Title: Isocaproic acid

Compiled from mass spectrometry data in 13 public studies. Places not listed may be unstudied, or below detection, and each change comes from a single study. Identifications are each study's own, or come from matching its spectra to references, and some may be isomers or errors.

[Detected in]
• blood serum (Homo sapiens) | 4 studies
• feces (Homo sapiens) | 2 studies
• feces (microbial community with Homo sapiens) | 2 studies
• feces (Mus musculus) | 1 study
• feces (Mus musculus with Limosilactobacillus reuteri) | 1 study
• CD8+ T cells (Mus musculus) | 1 study
• rumen fluid (Ovis aries) | 1 study
• blood plasma (Rattus norvegicus) | 1 study

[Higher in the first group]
• G6pd knockout vs G6pd control — activated splenic naive CD8+ T cells from male C57BL/6J mice, cultured with anti-CD3, anti-CD28 and IL-2 for 24 h — 2.1x (n=3)
• 30 h after C. difficile challenge vs before challenge — cecal content of cefoperazone-treated adult C57BL/6 mice — 17x (n=7)